== Homo sapiens PCLAF PCNA-associated factor (entries 1 to 235 of 470) ==

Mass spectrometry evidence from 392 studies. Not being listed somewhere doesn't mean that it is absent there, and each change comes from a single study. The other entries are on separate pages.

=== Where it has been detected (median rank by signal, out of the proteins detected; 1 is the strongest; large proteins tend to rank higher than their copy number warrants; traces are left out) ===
- KBM-7 cells [no. 940 of 7500 (1 study)]
- OCI cells [no. 610 of 2900 (1 study)]
- EBC-1 cells [no. 980 of 7100 (1 study)]
- HD-MB03 cells [no. 1100 of 4300 (2 studies, 1000 to 1100)]
- telencephalic organoids [no. 1300 of 5900 (1 study)]
- CCRF-CEM cells [no. 1100 of 3600 (1 study)]
- SEM cells [no. 1700 of 8100 (1 study)]
- HAP1 cells [no. 1600 of 7100 (10 studies, middle half 1400 to 2500)]
- MOLT-4 cells [no. 1400 of 5600 (2 studies, 1000 to 1900)]
- ALL-SIL cells [no. 1100 of 3300 (1 study)]
- SK-MEL-147 cells [no. 1900 of 8000 (1 study)]
- lymphoma cell lines [no. 2000 of 9100 (1 study)]
- HEL cells [no. 1600 of 5500 (1 study)]
- U2OS cells [no. 1800 of 6600 (11 studies, middle half 1600 to 2900)]
- VL-17A cells [no. 1700 of 6100 (1 study)]
- RPTEC/TERT1 cells [no. 1400 of 4000 (1 study)]
- PEER cells [no. 1300 of 3400 (1 study)]
- HSB-2 cells [no. 1300 of 3300 (1 study)]
- MelJuSo cells [no. 1900 of 6700 (1 study)]
- SW620 cells [no. 1900 of 6800 (3 studies, 1500 to 4400)]
- LPS141 cells [no. 2100 of 8200 (1 study)]
- mammary epithelial and breast cancer cell lines [no. 1500 of 4300 (1 study)]
- P12-ICHIKAWA cells [no. 1400 of 3300 (1 study)]
- hematopoietic stem cells [no. 1400 of 3500 (1 study)]
- A375 cells [no. 2100 of 7400 (4 studies, 770 to 3200)]
- HPB-ALL cells [no. 1400 of 3200 (1 study)]
- MOLT-16 cells [no. 1400 of 3400 (1 study)]
- LX-2 cells [no. 2100 of 7300 (2 studies, 2000 to 2300)]
- HaCaT cells (Homo sapiens with Human alphaherpesvirus 1) [no. 1900 of 5800 (1 study)]
- U937 cells [no. 1900 of 5800 (5 studies, 840 to 2800)]
- neural progenitor cells [no. 2200 of 7300 (3 studies, 1500 to 2500)]
- SUP-T1 cells [no. 1300 of 2700 (2 studies, 1100 to 1600)]
- OPM-2 cells [no. 2400 of 8100 (1 study)]
- SUM159PT cells [no. 2100 of 6400 (2 studies, 1800 to 2500)]
- chorionic villi [no. 1100 of 1500 (1 study)]
- NCI-H2030 cells [no. 2400 of 7900 (1 study)]
- cultured breast cell line [no. 2300 of 6900 (1 study)]
- MM.1S cells [no. 2300 of 6800 (5 studies, 750 to 3900)]
- 1BR3-hTERT cells [no. 2400 of 7400 (1 study)]
- RS4;11 cells [no. 2200 of 5800 (1 study)]
- HCT-15 cells [no. 2300 of 5900 (2 studies, 2200 to 2400)]
- Capan-2 cells [no. 1500 of 2400 (1 study)]
- A431 cells [no. 2100 of 5200 (2 studies, 1100 to 3100)]
- BLM cells [no. 2600 of 7700 (1 study)]
- Ishikawa cells [no. 2500 of 6800 (1 study)]
- MV4-11 cells [no. 2600 of 7400 (3 studies, 2400 to 2900)]
- MOLM-13 cells [no. 2400 of 6600 (2 studies, 910 to 4000)]
- PANC-1 and stellate cell co-culture [no. 1400 of 2000 (1 study)]
- KG-1 cells [no. 2400 of 6000 (1 study)]
- KARPAS-45 cells [no. 1800 of 3400 (1 study)]
- SF188 cells [no. 1600 of 2800 (1 study)]
- HaCaT cells [no. 2900 of 8400 (3 studies, 1600 to 3300)]
- cancer cell lines [no. 2700 of 7300 (1 study)]
- Flp-In 293 cells [no. 2800 of 7700 (1 study)]
- Ramos cells [no. 2400 of 5700 (2 studies, 1800 to 3000)]
- activated CD4+ T cells [no. 1900 of 3400 (1 study)]
- K029A cells [no. 2600 of 6600 (1 study)]
- MCF-7 cells [no. 2700 of 6900 (15 studies, middle half 2300 to 3500)]
- THP-1 cells [no. 2500 of 6000 (8 studies, middle half 1900 to 2900)]
- LNCaP cells [no. 2900 of 7800 (2 studies, 910 to 4900)]
- Caki-1 cells [no. 1900 of 3400 (1 study)]
- double-positive cells [no. 2500 of 5800 (1 study)]
- SK-N-BE(2) cells [no. 2700 of 6800 (2 studies, 2200 to 3200)]
- LOUCY cells [no. 2000 of 3600 (1 study)]
- C-28/I2 cells [no. 2100 of 3800 (1 study)]
- NCI-H1568 cells [no. 2800 of 7200 (1 study)]
- NCI-H1975 cells [no. 3000 of 7900 (1 study)]
- EA.hy926 cells [no. 3000 of 7900 (2 studies, 2600 to 3300)]
- HCT116 cells [no. 2600 of 6100 (17 studies, middle half 2200 to 3100)]
- UT-7 cells [no. 2600 of 5900 (1 study)]
- pancreas [no. 2700 of 6200 (1 study)]
- KMS-34 cells [no. 2300 of 4700 (1 study)]
- HEK293T cells [no. 2900 of 7000 (18 studies, middle half 2400 to 3300)]
- T47D cells [no. 2600 of 5900 (3 studies, 2100 to 3300)]
- MD55A3 cells [no. 3000 of 7700 (1 study)]
- RPMI 8226 cells [no. 2400 of 4900 (1 study)]
- SW480 cells [no. 3100 of 7900 (5 studies, 1600 to 5000)]
- U1 cells (Homo sapiens with Human immunodeficiency virus 1) [no. 2800 of 6400 (1 study)]
- A431/CCKBR cells [no. 2000 of 3500 (1 study)]
- K562 cells [no. 2900 of 7100 (11 studies, middle half 2300 to 4300)]
- T-REx-293 cells [no. 2900 of 7100 (2 studies, 2700 to 3200)]
- IMR-32 cells [no. 2000 of 3200 (1 study)]
- HLE-B3 cells [no. 2400 of 4600 (1 study)]
- HMC3 cells [no. 3100 of 8100 (2 studies, 2600 to 3700)]
- SK-N-BE(2)-C cells [no. 2400 of 4700 (1 study)]
- T24 cells [no. 3100 of 7700 (2 studies, 2400 to 3800)]
- PANC-1 cells [no. 2900 of 6600 (5 studies, 1500 to 3200)]
- prostate cancer cells [no. 3500 of 9600 (1 study)]
- Jurkat cells [no. 2900 of 6500 (13 studies, middle half 1500 to 3800)]
- AC16 cells [no. 2900 of 6500 (2 studies, 2600 to 3100)]
- AC16 cells (Homo sapiens with Severe acute respiratory syndrome coronavirus 2) [no. 2400 of 4400 (1 study)]
- embryoid bodies [no. 3000 of 7200 (1 study)]
- A549 cells [no. 3100 of 7300 (15 studies, middle half 2600 to 3900)]
- BeWo b30 cells [no. 2300 of 4000 (1 study)]
- HepG2 cells [no. 3100 of 7400 (8 studies, middle half 2600 to 3600)]
- SKOV3-IP1 cells [no. 2900 of 6300 (1 study)]
- U251 cells [no. 3000 of 6600 (2 studies, 2600 to 3300)]
- 1321N1 cells [no. 3800 of 11000 (1 study)]
- AML cells [no. 2800 of 5700 (1 study)]
- OCI-Ly1 cells [no. 3300 of 7900 (1 study)]
- A549 cells (Homo sapiens with Severe acute respiratory syndrome coronavirus 2) [no. 2200 of 3600 (1 study)]
- MRC-5 cells [no. 2200 of 3500 (1 study)]
- NB4 cells [no. 2900 of 6000 (1 study)]
- MDA-MB-231 cells [no. 2800 of 5800 (16 studies, middle half 2400 to 3400)]
- ACHN cells [no. 2200 of 3400 (1 study)]
- Huh7 cells [no. 3600 of 9000 (4 studies, 2000 to 5500)]
- A1847 cells [no. 2500 of 4400 (1 study)]
- induced pluripotent stem cells [no. 3400 of 7800 (8 studies, middle half 3300 to 3600)]
- MDA-MB-231-LM2 cells [no. 2900 of 5600 (1 study)]
- DLD-1 cells [no. 3000 of 6200 (4 studies, 1700 to 4400)]
- SW48 cells [no. 2300 of 3400 (1 study)]
- CD4+ T cells [no. 3500 of 7700 (2 studies, 3200 to 3700)]
- SNU-C5 cells [no. 3500 of 8000 (1 study)]
- ML-2 cells [no. 3000 of 5800 (1 study)]
- HEK293 cells [no. 3300 of 7100 (26 studies, middle half 2900 to 4100)]
- ECRF24 cells [no. 2300 of 3300 (1 study)]
- ERα-CALUX cells [no. 2700 of 4700 (1 study)]
- fibroblasts [no. 3400 of 7200 (2 studies, 2400 to 4400)]
- PNT1A cells [no. 2900 of 5300 (1 study)]
- 22Rv1 cells [no. 3000 of 5400 (4 studies, 1100 to 4400)]
- SNU-C5 cells (Homo sapiens with Escherichia coli) [no. 3900 of 9100 (1 study)]
- LS174T cells [no. 2800 of 4700 (2 studies, 1900 to 3600)]
- PL-21 cells [no. 3100 of 5700 (1 study)]
- KG-1a cells [no. 3100 of 6000 (1 study)]
- OCI-AML2 cells [no. 3200 of 6100 (1 study)]
- A549-ACE2 cells [no. 3000 of 5400 (2 studies, 2600 to 3300)]
- A2780 cells [no. 3500 of 7600 (2 studies, 3300 to 3800)]
- HT-29 cells [no. 3500 of 7500 (5 studies, 1200 to 5000)]
- Kasumi-1 cells [no. 2900 of 5000 (2 studies, 2100 to 3700)]
- A549-ACE2 cells (Homo sapiens with Severe acute respiratory syndrome-related coronavirus) [no. 3100 of 5700 (1 study)]
- SD-1 cells [no. 3100 of 5700 (1 study)]
- Mast97 cells [no. 3900 of 8700 (1 study)]
- T cells [no. 2800 of 4400 (1 study)]
- CD8+ CAR-T cells [no. 3400 of 6400 (1 study)]
- GP2d cells [no. 3300 of 6200 (1 study)]
- Caco-2 cells (Homo sapiens with Severe acute respiratory syndrome coronavirus 2) [no. 3200 of 5900 (2 studies, 2900 to 3600)]
- MEL202 R625G-DEG cells [no. 3800 of 7900 (1 study)]
- EOL-1 cells [no. 3200 of 5900 (1 study)]
- HL-60 cells [no. 3100 of 5400 (3 studies, 730 to 3200)]
- T-ALL cells [no. 3700 of 7500 (1 study)]
- cultured cancer cells [no. 3900 of 8300 (1 study)]
- Caco-2 cells [no. 3300 of 5900 (2 studies, 2900 to 3700)]
- A549-ACE2 cells (Homo sapiens with Severe acute respiratory syndrome coronavirus 2) [no. 3200 of 5700 (1 study)]
- 451Lu cells [no. 2700 of 4000 (1 study)]
- MIA PaCa-2 cells [no. 3500 of 6500 (4 studies, 2800 to 5300)]
- leukemic stem/progenitor cells [no. 3800 of 7800 (1 study)]
- LP-1 cells [no. 3900 of 8100 (1 study)]
- glioblastoma cells [no. 3700 of 7200 (1 study)]
- PLB-985 cells [no. 3400 of 5900 (1 study)]
- BT-549 cells [no. 3700 of 7000 (1 study)]
- RKO cells [no. 3500 of 6300 (2 studies, 3200 to 3800)]
- H1299 cells [no. 3800 of 7500 (2 studies, 3300 to 4400)]
- SK-N-BE(2) cells (Homo sapiens with Human alphaherpesvirus 3) [no. 3300 of 5600 (1 study)]
- Merkel cell carcinoma xenograft tumor (Homo sapiens with Mus musculus) [no. 4600 of 11000 (1 study)]
- BT-474 cells [no. 4000 of 8000 (2 studies, 3400 to 4600)]
- SCaBER cells [no. 3300 of 5400 (1 study)]
- HEK293 Flp-In cells [no. 4100 of 8400 (1 study)]
- JJN-3 cells [no. 4100 of 8400 (1 study)]
- Mono-Mac-6 cells [no. 3500 of 6000 (1 study)]
- A673 cells [no. 3500 of 5900 (2 studies, 3400 to 3600)]
- NALM-6 cells [no. 4100 of 8100 (1 study)]
- A549 cells (Homo sapiens with Human adenovirus C serotype 5) [no. 3400 of 5600 (1 study)]
- KM12C cells [no. 3700 of 6800 (1 study)]
- HUVEC-CS cells [no. 3500 of 5900 (1 study)]
- A549-hACE2 cells (Homo sapiens with Severe acute respiratory syndrome coronavirus 2) [no. 3700 of 6700 (1 study)]
- OCI-AML5 cells [no. 3500 of 5900 (1 study)]
- BE(2)-C cells [no. 4000 of 7400 (1 study)]
- QBI-293 cells [no. 3800 of 7000 (1 study)]
- PEO1 cells [no. 3700 of 6300 (1 study)]
- gastric cancer cell lines [no. 4000 of 7500 (1 study)]
- foreskin fibroblasts [no. 3200 of 4800 (1 study)]
- SKM-1 cells [no. 3700 of 6000 (1 study)]
- MAST109 cells [no. 4400 of 8700 (1 study)]
- A549-hACE2 cells [no. 3900 of 6700 (1 study)]
- embryonic stem cells [no. 4600 of 9300 (2 studies, 3100 to 6100)]
- MM6 cells [no. 3700 of 5900 (1 study)]
- melanoma cells [no. 4100 of 7400 (1 study)]
- SIG-M5 cells [no. 3600 of 5800 (1 study)]
- OCI-AML3 cells [no. 3700 of 6000 (1 study)]
- A549 cells (Homo sapiens with Influenza B virus) [no. 3500 of 5300 (1 study)]
- RC-K8 cells [no. 4200 of 7800 (1 study)]
- SK-MEL-2 cells [no. 3900 of 6600 (1 study)]
- OV81.2 cells [no. 4100 of 7200 (1 study)]
- 293T cells [no. 4200 of 7600 (1 study)]
- SET-2 cells [no. 3700 of 5900 (1 study)]
- luminal progenitor cells [no. 3700 of 5800 (1 study)]
- 293T cells (Homo sapiens with Severe acute respiratory syndrome coronavirus 2) [no. 4200 of 7600 (1 study)]
- ovarian clear cell carcinoma cells [no. 3800 of 6100 (1 study)]
- Calu-3 cells [no. 4200 of 7400 (1 study)]
- neurons [no. 3700 of 5800 (1 study)]
- GSC456 glioblastoma stem cells [no. 4100 of 7000 (1 study)]
- SH-SY5Y cells [no. 4500 of 8400 (7 studies, 2900 to 6000)]
- NCI-H660 cells [no. 4800 of 9500 (1 study)]
- HCCLM3 cells [no. 3800 of 5800 (1 study)]
- MDA-MB-468 cells [no. 4500 of 8200 (2 studies, 3800 to 5200)]
- cervical squamous cell carcinoma cells [no. 4000 of 6300 (1 study)]
- PC-3 cells [no. 4400 of 7500 (4 studies, 2300 to 4700)]
- WM239A cells [no. 4300 of 7200 (1 study)]
- LNCaP AI cells [no. 4200 of 6700 (1 study)]
- HPAC cells [no. 4100 of 6100 (1 study)]
- HFFF-TERT fibroblasts (Homo sapiens with human cytomegalovirus) [no. 4500 of 7300 (1 study)]
- OVCAR-8 cells [no. 4300 of 6600 (1 study)]
- colon cancer cells [no. 4200 of 6100 (1 study)]
- HT-1080 cells [no. 4500 of 6900 (2 studies, 3200 to 5700)]
- LM2 cells [no. 4600 of 7400 (1 study)]
- fibroblasts (Homo sapiens with Human betaherpesvirus 5) [no. 4500 of 6900 (1 study)]
- Calu-3 cells (Homo sapiens with Severe acute respiratory syndrome coronavirus 2) [no. 4600 of 7400 (1 study)]
- BJ-5ta cells [no. 4400 of 6400 (1 study)]
- LS1034 cells [no. 4900 of 7900 (1 study)]
- KYSE-270 cells [no. 5100 of 8300 (1 study)]
- GAMG cells [no. 4800 of 7400 (1 study)]
- Ewing sarcoma cells [no. 4800 of 7300 (1 study)]
- SW1990 cells [no. 4700 of 7000 (1 study)]
- trophectoderm-like cells [no. 5300 of 8600 (1 study)]
- MCF7 and T47D cells [no. 5100 of 7400 (1 study)]
- Huh7 cells (Homo sapiens with Severe acute respiratory syndrome coronavirus 2) [no. 5200 of 7600 (1 study)]
- SK-MEL-28 cells [no. 6400 of 11000 (1 study)]
- ovarian tumor [no. 5900 of 8900 (1 study)]
- A549 cells (Homo sapiens with Influenza A virus) [no. 5800 of 8600 (1 study)]
- iPSC-derived cardiomyocytes [no. 7100 of 11000 (1 study)]
- LS180 cells [no. 7400 of 11000 (1 study)]

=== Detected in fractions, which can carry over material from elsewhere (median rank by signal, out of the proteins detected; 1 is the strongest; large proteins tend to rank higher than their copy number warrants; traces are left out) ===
- MDA-MB-231 cells, perchloric acid-soluble fraction [no. 65 of 540 (1 study)]
- HL-60 cells, nucleus [no. 200 of 1900 (1 study)]
- KBM-7 cells, chromatin [no. 810 of 3200 (1 study)]
- BLaER1 cells, chromatin [no. 1400 of 4800 (1 study)]

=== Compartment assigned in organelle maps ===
- nucleus [U2OS cells, HEK293 cells]

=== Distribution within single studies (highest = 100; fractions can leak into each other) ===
- haematopoietic and lymphoid cancer cell lines 100, prostate cancer cell lines 73, breast cancer cell lines 62, liver cancer cell lines 59, down to biliary tract cancer cell lines 7
- LCC2 cells 100, HCC70 cells 66, MCF7 cells 66, HCC1954 cells 65, down to SK-BR-3 cells 36
- MCF7 cells 100, CAL-51 cells 93, HCC1143 cells 73, T47D cells 66, down to HCC1419 cells 29
- MDA-MB-453 cells 100, BT-549 cells 48, HCC1937 cells 44, HCC1599 cells 40, down to SUM185PE cells 23
- embryoid bodies 100, induced pluripotent stem cells 62, foreskin fibroblasts 33
- embryonic stem cells 100, embryoid bodies 40, foreskin fibroblasts 36
- U-937 cells 100, RS4;11 cells 78, KG-1 cells 72, UT-7 cells 59, down to HEL92.1.7 cells 7
- Jurkat cells 100, CAL-33 cells 61, HEK293T cells 53, SK-N-AS cells 34
- U2OS cells 100, HCT116 cells 63, RPE1 cells 52, HEK293T cells 40